Chaetomium thermophilum CTHT_0004050 (Putative ubiquitin binding protein)

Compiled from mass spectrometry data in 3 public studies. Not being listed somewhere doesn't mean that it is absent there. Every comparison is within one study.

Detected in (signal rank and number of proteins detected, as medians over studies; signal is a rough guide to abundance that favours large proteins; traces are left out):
  mycelium: #420 of 3700 (1 study)
  cultured cells: #1300 of 5000 (1 study)

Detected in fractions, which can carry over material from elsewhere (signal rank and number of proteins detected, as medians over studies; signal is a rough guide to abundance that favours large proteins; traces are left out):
  cultured cells, high-molecular-weight SEC fractions: #540 of 3000 (1 study)